Tsr2 (Pre-rRNA-processing protein TSR2 homolog) in Mus musculus [Q8C8T8]

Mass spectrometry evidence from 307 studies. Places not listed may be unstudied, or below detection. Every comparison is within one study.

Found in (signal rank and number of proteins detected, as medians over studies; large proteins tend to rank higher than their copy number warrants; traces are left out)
• mast cells — #1000 of 6600 (1 study)
• retina — #1300 of 5300 (6 studies, 840 to 3000)
• nucleus accumbens — #1100 of 3600 (2 studies, 1100 to 1200)
• cortex — #1300 of 4200 (3 studies, 1300 to 1900)
• hypothalamus — #1400 of 5100 (6 studies, 920 to 2900)
• CGR8 cells — #1600 of 6000 (1 study)
• intestine — #1900 of 7800 (2 studies, 1600 to 2300)
• spinal cord — #1600 of 5400 (2 studies, 1300 to 1900)
• neural retina — #1800 of 6200 (2 studies, 1700 to 1900)
• kidney glomerulus — #2100 of 8800 (1 study)
• neuroblastoma tumor — #2100 of 8200 (2 studies, 920 to 3200)
• dorsal root ganglion — #2400 of 8800 (2 studies, 2200 to 2600)
• pancreatic islets — #2200 of 7200 (4 studies, 1200 to 5300)
• BV-2 cells — #2200 of 7100 (2 studies, 1800 to 2500)
• cerebral cortex — #2100 of 6500 (10 studies, middle half 1700 to 2500)
• dentate gyrus granule cell layer — #1600 of 3700 (1 study)
• prostate — #1400 of 3100 (2 studies, 1200 to 1600)
• testis — #2500 of 8400 (3 studies, 2400 to 3600)
• olfactory bulb — #1400 of 2800 (1 study)
• brainstem — #1900 of 5000 (2 studies, 1700 to 2100)
• skeletal muscle — #2000 of 5200 (4 studies, 1700 to 2900)
• aorta — #1900 of 4600 (2 studies, 1600 to 2100)
• neocortex — #2000 of 5100 (1 study)
• forearm bone — #2200 of 6400 (1 study)
• hippocampus — #1900 of 4800 (27 studies, middle half 1400 to 2400)
• brain — #2100 of 5700 (32 studies, middle half 1400 to 2700)
• corpus callosum — #2000 of 5100 (2 studies, 1500 to 2500)
• kidney — #2300 of 6800 (9 studies, middle half 2000 to 3600)
• kidney tubules — #2200 of 6100 (2 studies, 2000 to 2400)
• colon — #2700 of 8800 (3 studies, 1900 to 2700)
• spermatocytes — #2400 of 7000 (1 study)
• oocytes — #1700 of 3600 (2 studies, 1300 to 2100)
• hippocampal CA pyramidal cell layer — #1800 of 3800 (1 study)
• ventral tegmental area — #1700 of 3200 (1 study)
• ovary — #2400 of 6900 (2 studies, 1500 to 3400)
• sciatic nerve — #2400 of 6700 (4 studies, 1200 to 2900)
• femur — #2400 of 6200 (1 study)
• morula — #2000 of 4300 (2 studies, 1500 to 2400)
• T cells — #2600 of 7400 (1 study)
• muscle-tendon junction — #1800 of 3400 (1 study)
• lung — #2800 of 8200 (6 studies, 2000 to 4100)
• cortical neurons — #2600 of 7000 (2 studies, 2300 to 2900)
• CD8+ T cells — #2600 of 6800 (7 studies, 1300 to 4700)
• somites — #2700 of 7500 (1 study)
• right ventricle — #2200 of 4900 (1 study)
• lens fiber cells — #1500 of 2300 (1 study)
• thalamus — #3000 of 8800 (1 study)
• Neuro-2a cells — #2700 of 6900 (3 studies, 2200 to 3200)
• subcutaneous white adipose tissue — #2600 of 6100 (3 studies, 2400 to 3200)
• BMA3.1A7 cells — #2500 of 5500 (1 study)
• anterior presomitic mesoderm — #2900 of 7500 (1 study)
• pelvis — #2600 of 6100 (1 study)
• IMG microglial cells — #3000 of 7700 (2 studies, 2700 to 3300)
• Ba/F3 cells — #2600 of 5700 (1 study)
• gonadal adipose tissue — #2800 of 6400 (1 study)
• thymus — #3100 of 7900 (2 studies)
• pancreatic cancer cells — #3000 of 7100 (1 study)
• muscle stem cells — #2700 of 5900 (2 studies, 1700 to 3800)
• prefrontal cortex — #2700 of 5600 (4 studies, 1200 to 3100)
• pluripotent stem cells — #3000 of 7000 (1 study)
• large intestine — #3100 of 7300 (1 study)
• microglia — #2900 of 6100 (6 studies, 2300 to 4100)
• posterior presomitic mesoderm — #3200 of 7400 (1 study)
• tendon — #2200 of 3600 (1 study)
• embryonic fibroblasts — #3100 of 6800 (11 studies, middle half 2500 to 3700)
• striatum — #2700 of 5400 (6 studies, 1200 to 4200)
• lens — #2100 of 3100 (2 studies)
• spleen — #3400 of 8200 (6 studies, 2700 to 4400)
• head — #2900 of 5800 (1 study)
• spermatogonia — #2900 of 5900 (2 studies, 2700 to 3200)
• liver — #3000 of 5800 (35 studies, middle half 2600 to 3600)
• peritoneal macrophages — #3200 of 6800 (1 study)
• heart — #2900 of 5500 (9 studies, middle half 2200 to 3400)
• brown adipose tissue — #3000 of 6000 (2 studies, 2700 to 3400)
• soleus muscle — #2200 of 3300 (2 studies, 1500 to 3000)
• midbrain — #2800 of 5100 (1 study)
• stomach — #3500 of 7700 (3 studies, 3000 to 4700)
• embryo head — #3400 of 7400 (1 study)
• cerebellum — #3000 of 5500 (5 studies, 1800 to 3300)
• GT1-7 cells — #2500 of 3700 (1 study)
• CD4+ T cells — #3200 of 6100 (5 studies, 2900 to 3900)
• gonadal white adipocytes — #3600 of 7600 (1 study)
• spinal cord stem cell cultures — #2900 of 4900 (1 study)
• embryonic stem cells — #3100 of 5400 (16 studies, middle half 2600 to 3600)
• Pfa1 cells — #2700 of 4100 (1 study)
• round spermatids — #3400 of 6100 (2 studies, 3200 to 3500)
• immortalized bone marrow-derived macrophages — #3200 of 5400 (2 studies, 3100 to 3300)
• CLU177 cells — #2800 of 4100 (1 study)
• Hepa 1-6 cells — #3900 of 7800 (1 study)
• embryo — #3200 of 5400 (2 studies, 2900 to 3600)
• activated B cells — #3900 of 7800 (2 studies, 3100 to 4700)
• NIH-3T3 cells — #3400 of 5800 (4 studies, 2800 to 4400)
• Hoxb8 progenitor cells — #3100 of 4800 (1 study)
• gastruloids — #3000 of 4400 (1 study)
• cytotoxic T cells — #3600 of 6400 (4 studies, 2600 to 3900)
• LM3 cells — #3400 of 5800 (1 study)
• activated splenocytes — #3200 of 5000 (1 study)
• frontal cortex — #2900 of 4200 (1 study)
• hepatocytes — #3400 of 5800 (2 studies, 1700 to 5200)
• adipose tissue — #3700 of 6500 (1 study)
• cardiac outflow tract — #3600 of 6200 (1 study)
• RAW264.7 cells — #3400 of 5300 (3 studies, 2200 to 4000)
• lymph node T cells — #3900 of 7000 (1 study)
• MII oocytes — #3400 of 5200 (2 studies, 3200 to 3600)
• calvarial osteoblasts — #3400 of 4800 (1 study)
• brain endothelial cells — #4100 of 7200 (1 study)
• Th17 cells — #3800 of 6000 (1 study)
• astrocytes — #3900 of 6200 (1 study)
• blood progenitor cells — #4500 of 8300 (1 study)
• pancreas — #4300 of 7400 (2 studies, 3500 to 5100)
• cultured microglia — #4200 of 7000 (1 study)
• B16-F10 cells — #4300 of 7400 (1 study)
• liver sinusoidal endothelial cells — #4100 of 6500 (1 study)
• B16 cells — #3800 of 5600 (1 study)
• Th2 cells — #4300 of 7200 (1 study)
• fibroblasts — #4200 of 6400 (2 studies, 3100 to 5200)
• paw skin — #4500 of 6900 (2 studies, 4300 to 4700)
• hematopoietic progenitor cells — #4500 of 6600 (1 study)
• ML-1 cells — #4700 of 7000 (1 study)
• B cells — #4800 of 7000 (2 studies, 4400 to 5200)
• intestinal epithelial cells — #5100 of 7300 (1 study)
• spinal cord macrophages — #5700 of 8400 (1 study)

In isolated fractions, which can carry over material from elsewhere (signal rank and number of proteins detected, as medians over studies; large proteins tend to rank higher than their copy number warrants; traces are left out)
• hippocampus, synaptosomes — #1300 of 5000 (1 study)
• bone marrow, cytoplasm — #1900 of 8000 (1 study)
• gonadal white adipocytes, culture medium — #1700 of 6900 (1 study)
• cerebral cortex, cytosol — #1900 of 8200 (1 study)
• hippocampus, cytosol — #2300 of 7800 (1 study)

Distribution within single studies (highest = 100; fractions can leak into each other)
• morula 100, blastocyst 96, 8-cell embryo 81, 4-cell embryo 59, down to late 1-cell embryo 31
• BV-2 cells 100, microglia 80, cultured microglia 18
• brain 100, kidney 37, liver 33
• brain 100, kidney 60, large intestine 36, liver 33, down to spleen 21
• dorsal spinal cord 100, sciatic nerve 63, dorsal root ganglion 59, paw skin 20
• fractions of neural stem cells: cytosol 100, whole 56, nucleus 14

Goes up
• primary B cells from mouse lymph nodes | activated vs naive | 2x (n=3)
• C2C12 mouse myotubes | sorafenib vs DMSO | quantified only in Sorafenib (n=3)
• mouse embryonic stem cell-derived gastruloids | 48 h vs 0 h | 1.5x (n=3)
• mouse embryonic stem cell-derived gastruloids | 72 h vs 0 h | 1.9x (n=3)
• mouse embryonic stem cell-derived gastruloids | 96 h vs 0 h | 1.5x (n=3)
• mouse embryonic stem cell-derived gastruloids | 120 h vs 0 h | 2.1x (n=3)
• immortalized mouse macrophages (wild type) | LPS (6 h) vs untreated | 4.6x (n=3)
• immortalized mouse macrophages (wild type) | LPS (24 h) vs untreated | 2.7x (n=3)
• immortalized mouse macrophages with CRISPR MARCKS knockout | LPS (6 h) vs untreated, in MARCKS knockout cells | 50x (n=3)
• immortalized mouse macrophages with CRISPR MARCKS knockout | LPS (24 h) vs untreated, in MARCKS knockout cells | 49x (n=3)
• cultured primary mouse mast cells | IgE and IL-4 vs untreated | 1.5x (n=4)
• sorted male germ cells from mouse testis | round spermatids vs late diplotene spermatocytes | 1.6x (n=3)
• sciatic nerve of C57BL/6J mice | 14-week-old vs 4-week-old females | 1.6x (n=3)
• sorted male germ cells from mouse testis | zygotene vs leptotene spermatocytes | 1.7x (n=3)

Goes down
• secreted proteins in concentrated culture supernatant of mouse 9091 pancreatic cancer cells | trametinib plus nintedanib (3 days) vs untreated | 1.6x (n=3)
• whole aorta of Srf-floxed mice treated with tamoxifen | smooth muscle Srf knockout vs Cre-negative control | 2.4x (n=6)
• primary cortical neurons cultured from E16.5 C57BL/6 mouse embryos | NMDA-induced chemical LTD vs untreated | 1.3x (n=4)
• mouse embryonic fibroblasts and early iPSC colonies during reprogramming with Yamanaka factors | CYLD-deficient vs wild-type, day 3 of reprogramming | 5.7x (n=3)
• immortalized mouse embryonic fibroblasts | Clpp knockout vs control, both with non-targeting siRNA | quantified only in control (n=3)
• immortalized mouse embryonic fibroblasts | Lonp1 siRNA knockdown (48 h) vs non-targeting siRNA | quantified only in control (n=3)
• female 1.8 XX mouse embryonic stem cells | XO vs XX wild type | 2.2x (n=6)
• Lin-negative leukemia stem cells sorted from spleens of leukemic mice | Slc6a6 (TauT) knockout vs wild type | 1.8x (n=5)
• mouse embryonic fibroblast (MEF) cells | osmotic stress (sucrose 450 mosm/L, 24 h) vs control medium, both Bpgm knockdown | quantified only in siBPGM control (n=5)
• primary hepatocytes isolated from liver of adult male C57BL/6NTac mice and 2D-cultured vs liver of adult male C57BL/6NTac mice | 24 h 2D culture of primary hepatocytes vs whole liver | 3.6x (n=8)
• right ventricle of mice | Pkp2 conditional knockout vs control | 1.4x (n=5)
• visceral white adipose tissue of adult male C57BL/6 mice | high-fat diet vs control diet | 1.6x (n=6)

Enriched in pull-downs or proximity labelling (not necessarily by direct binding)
• streptavidin pull-downs of APEX2-biotinylated proteins from the striatum of adult mice with Anxa1-Cre-targeted dopamine axons | Anxa1-Cre APEX2 pull-down vs Cre-negative control, Lrrk2 G2019S vehicle | quantified only in G2019S vehicle (n=3)

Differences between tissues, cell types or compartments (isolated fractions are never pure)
• Mus musculus | dorsal spinal cord vs dorsal root ganglia | 1.7x higher (n=6)
• Mus musculus | kidney vs brain | 2.7x lower (n=2)
• Mus musculus nuclear extract | kidney vs liver, ZT7 | 2.1x higher (n=3)
• Mus musculus | Lgr5-high cells vs Lgr5-low cells | 2.1x higher (n=12)
• Mus musculus | liver vs brain | 3.1x lower (n=2)
• Mus musculus nuclear extract | lung vs liver, ZT7 | 2.6x higher (n=3)
• mouse neural stem cells | nucleus vs whole cell input | 3.8x lower (n=4)
• mouse neural stem cells | nucleus vs cytosol | 7.1x lower (n=4)